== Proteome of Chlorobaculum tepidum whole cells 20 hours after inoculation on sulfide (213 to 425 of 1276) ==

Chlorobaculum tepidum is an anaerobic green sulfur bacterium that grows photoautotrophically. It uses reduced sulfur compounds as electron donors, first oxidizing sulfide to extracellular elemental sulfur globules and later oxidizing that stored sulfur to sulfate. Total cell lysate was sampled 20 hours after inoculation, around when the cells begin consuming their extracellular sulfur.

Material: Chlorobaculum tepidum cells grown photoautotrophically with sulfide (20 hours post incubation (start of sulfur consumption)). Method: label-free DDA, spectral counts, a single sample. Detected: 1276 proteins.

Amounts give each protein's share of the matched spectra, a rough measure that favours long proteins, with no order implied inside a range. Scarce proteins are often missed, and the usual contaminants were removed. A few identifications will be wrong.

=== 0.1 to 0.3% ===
apt – Adenine phosphoribosyltransferase
argH – Argininosuccinate lyase
bchH-1 – magnesium chelatase
bchH-3 – magnesium chelatase
bioF-1 – 8-amino-7-oxononanoate synthase
clpX – ATP-dependent Clp protease ATP-binding subunit ClpX
CT0117 – Sulfide-quinone reductase, putative
CT0246 – YicC family protein
CT0279 – Phosphoglucomutase/phosphomannomutase family protein
CT0640 – Outer membrane lipoprotein BamD-like domain-containing protein
CT0644 – Heat shock protein, HSP20 family
CT0825 – Sialic acid synthase
CT0912 – Uncharacterized protein
CT0976 – Carbohydrate kinase, PfkB family
CT1025 – Sulfide dehydrogenase, flavoprotein subunit, putative
CT1215 – Thioredoxin
CT1327 – Rubrerythrin
CT1492 – Thioredoxin peroxidase
CT1785 – Iron-sulfur cluster carrier protein
CT1898 – Protoporphyrinogen oxidase, putative
CT1915 – Helicase HerA central domain-containing protein
CT1921 – Cysteine synthase/cystathionine beta-synthase family protein
CT1975 – CRISPR-associated protein, CT1975 family
CT2044 – CBS domain protein
deoD – Purine nucleoside phosphorylase
fabH – Beta-ketoacyl-[acyl-carrier-protein] synthase III
feoA-1 – Ferrous iron transport protein A
feoB-1 – Ferrous iron transport protein B
frr – Ribosome-recycling factor
ftsH-1 – ATP-dependent zinc metalloprotease FtsH
ftsZ – Cell division protein FtsZ
glmS – Glutamine--fructose-6-phosphate aminotransferase [isomerizing]
gltD-1 – Glutamate synthase, small subunit
glyQS – Glycine--tRNA ligase
hemA – Glutamyl-tRNA reductase
hemE – Uroporphyrinogen decarboxylase
hisS – Histidine--tRNA ligase
ispG – 4-hydroxy-3-methylbut-2-en-1-yl diphosphate synthase (flavodoxin)
lysA – Diaminopimelate decarboxylase
proA – Gamma-glutamyl phosphate reductase
proS – Proline--tRNA ligase
purD – Phosphoribosylamine--glycine ligase
purH – Bifunctional purine biosynthesis protein PurH
rnr – Ribonuclease R
rny – Ribonuclease Y
rplI – Large ribosomal subunit protein bL9
rplN – Large ribosomal subunit protein uL14
rplQ – Large ribosomal subunit protein bL17
rplS – Large ribosomal subunit protein bL19
rplW – Large ribosomal subunit protein uL23
rpsF – Small ribosomal subunit protein bS6
rpsK – Small ribosomal subunit protein uS11
rpsO – Small ribosomal subunit protein uS15
soxY – Sulfur oxidation protein SoxY
sucD – Succinate--CoA ligase
thrC – Threonine synthase
trpB-2 – Tryptophan synthase beta chain
ychF – Ribosome-binding ATPase YchF

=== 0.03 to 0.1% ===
adk – Adenylate kinase
argF – Ornithine carbamoyltransferase
argS – Arginine--tRNA ligase
aroA – 3-phosphoshikimate 1-carboxyvinyltransferase
aroB – 3-dehydroquinate synthase
aroC – Chorismate synthase
aroE – Shikimate dehydrogenase (NADP(+))
aroF – Phospho-2-dehydro-3-deoxyheptonate aldolase
atpF – ATP synthase subunit b
atpH – ATP synthase subunit delta
bchB – Light-independent protochlorophyllide reductase subunit B
bchM – Magnesium protoporphyrin IX methyltransferase
bchN – Light-independent protochlorophyllide reductase subunit N
bchR – Bacteriochlorophyllide d C-12(1)-methyltransferase
btuR – corrinoid adenosyltransferase
cafA – Ribonuclease G
carA – Carbamoyl phosphate synthase small chain
cat2 – 4-hydroxybutyrate coenzyme A transferase
clpP – ATP-dependent Clp protease proteolytic subunit
cobT – Nicotinate-nucleotide--dimethylbenzimidazole phosphoribosyltransferase
csmC – Chlorosome protein C
csmI – Chlorosome protein I
CT0017 – Outer membrane lipoprotein BamD-like domain-containing protein
CT0063 – Magnesium chelatase, subunit I, putative
CT0068 – Hemagglutinin-related protein
CT0073 – Cytochrome c-555, membrane-bound
CT0124 – Zinc metalloprotease
CT0137 – DUF1015 domain-containing protein
CT0208 – Translocation and assembly module TamB C-terminal domain-containing protein
CT0227 – UDP-glucose/GDP-mannose dehydrogenase family protein
CT0230 – NAD-dependent epimerase/dehydratase family protein
CT0256 – Isoprenyl synthetase
CT0260 – Phosphoglucomutase/phosphomannomutase family protein
CT0270 – Carbohydrate isomerase, KpsF/GutQ family
CT0282 – Glutamate synthase, small subunit, putative
CT0304 – Alpha-amylase family protein
CT0398 – Uncharacterized protein
CT0496 – Polysulfide reductase, subunit A, putative
CT0523 – LPS-assembly protein LptD central domain-containing protein
CT0607 – GatB/Yqey family protein
CT0711 – Lipoprotein, putative
CT0714 – Sulfate transporter family protein
CT0797 – Universal stress protein family
CT0804 – Transketolase, C-terminal subunit
CT0824 – 3-deoxy-D-manno-octulosonate 8-phosphate phosphatase KdsC
CT0828 – Uncharacterized protein
CT0918 – Pentapeptide repeat family protein
CT0935 – TonB-dependent receptor-related protein
CT0949 – Osmotically inducible protein C
CT0958 – Sel1 repeat family protein
CT1023 – Thiol:disulfide interchange protein, thioredoxin family
CT1087 – Sulfide-quinone reductase
CT1094 – Helicase HerA central domain-containing protein
CT1152 – Alcohol dehydrogenase, iron-containing
CT1184 – Uncharacterized protein
CT1213 – Uncharacterized protein
CT1301 – prolyl oligopeptidase
CT1375 – C4-type zinc ribbon domain-containing protein
CT1512 – Ferredoxin--NADP reductase
CT1526 – non-specific serine/threonine protein kinase
CT1556 – PNPLA domain-containing protein
CT1573 – Aldehyde dehydrogenase family protein
CT1632 – Peptide ABC transporter, periplasmic peptide-binding protein
CT1669 – POTRA domain-containing protein
CT1683 – Proton transporting ATPase, E1-E2 family
CT1730 – Type III restriction enzyme, res subunit
CT1765 – Molybdenum-pterin-binding protein
CT1772 – Ribulose bisphosphate carboxylase-like protein
CT1790.1 – LemA family protein
CT1806 – Sodium:solute symporter family protein
CT1862 – L,D-TPase catalytic domain-containing protein
CT1867 – DUF541 domain-containing protein
CT1874 – 6-phosphogluconate dehydrogenase, decarboxylating, putative
CT1896 – Peptidyl-prolyl cis-trans isomerase
CT1953 – Ferric siderophore receptor, putative, TonB receptor family
CT2030 – Aspartokinase/homoserine dehydrogenase
CT2041 – Succinate/fumarate oxidoreductase, iron-sulfur protein, putative
CT2046 – Uncharacterized protein
CT2147 – Uncharacterized protein
CT2241 – Polysulfide reductase, subunit B, putative
CT2285 – Rubredoxin:oxygen oxidoreductase, putative
ctpA-1 – Carboxyl-terminal protease
cysD – O-acetylhomoserine (Thiol)-lyase
cysS – Cysteine--tRNA ligase
dapA – 4-hydroxy-tetrahydrodipicolinate synthase
deaD-1 – ATP-dependent RNA helicase DeaD
dnaE – DNA polymerase III subunit alpha
dnaJ – Chaperone protein DnaJ
dsrE – DsrE protein
eno1 – Enolase 1
fabG – 3-oxoacyl-[acyl-carrier-protein] reductase
fbp – Fructose-1,6-bisphosphatase class 1
fmt – Methionyl-tRNA formyltransferase
ftn – Ferritin
ftsH-2 – ATP-dependent zinc metalloprotease FtsH
gcvPA – Probable glycine dehydrogenase (decarboxylating) subunit 1
glgE – Alpha-1,4-glucan:maltose-1-phosphate maltosyltransferase
gpmA – 2,3-bisphosphoglycerate-dependent phosphoglycerate mutase
greA – Transcription elongation factor GreA
hcp – Hydroxylamine reductase
hdrA-2 – Heterodisulfide reductase, subunit A
hisA – 1-(5-phosphoribosyl)-5-[(5-phosphoribosylamino)methylideneamino] imidazole-4-carboxamide isomerase
hisC – Histidinol-phosphate aminotransferase
hisD – Histidinol dehydrogenase
hydB-2 – Hydrogenase/sulfur reductase, beta subunit
ilvB – Acetolactate synthase
ilvN – Acetolactate synthase small subunit
infC – Translation initiation factor IF-3
lepA – Elongation factor 4
leuS – Leucine--tRNA ligase
lpd-2 – Dihydrolipoamide dehydrogenase
lysC – Aspartokinase
menG – Demethylmenaquinone methyltransferase
mfd – Transcription-repair-coupling factor
mgt – Magnesium-transporting ATPase, P-type 1
moeA – Molybdopterin molybdenumtransferase
mpl – UDP-N-acetylmuramate:L-alanyl-gamma-D-glutamyl-meso-diaminopimelate ligase
mutL – DNA mismatch repair protein MutL
nadA – Quinolinate synthase
nadB – L-aspartate oxidase
ndh – NADH:ubiquinone reductase (non-electrogenic)
ndhD – NADH dehydrogenase I, subunit 4
nnrE – Bifunctional NAD(P)H-hydrate repair enzyme
nusG – Transcription termination/antitermination protein NusG
obg – GTPase Obg
pal – Peptidoglycan-associated lipoprotein
pdxJ – Pyridoxine 5'-phosphate synthase
pheS – Phenylalanine--tRNA ligase alpha subunit
plsX – Phosphate acyltransferase
polA – DNA polymerase I
ppc – Phosphoenolpyruvate carboxylase
ppiA – Peptidyl-prolyl cis-trans isomerase
ppk2 – Polyphosphate kinase 2
prfC – Peptide chain release factor 3
purA – Adenylosuccinate synthetase
purC – Phosphoribosylaminoimidazole-succinocarboxamide synthase
purF – Amidophosphoribosyltransferase
pyrC – Dihydroorotase
pyrG – CTP synthase
queA-2 – S-adenosylmethionine:tRNA ribosyltransferase-isomerase
recA – Protein RecA
relA – GTP pyrophosphokinase
res – Type III restriction system endonuclease
rplL – Large ribosomal subunit protein bL12
rpsQ – Small ribosomal subunit protein uS17
rpsS – Small ribosomal subunit protein uS19
rpsU – Small ribosomal subunit protein bS21
serS – Serine--tRNA ligase
sodB – Superoxide dismutase
topA – DNA topoisomerase 1
trpE – Anthranilate synthase component 1
tyrS – Tyrosine--tRNA ligase
uvrD – DNA 3'-5' helicase
vpsC – VpsC protein
yidC – Membrane protein insertase YidC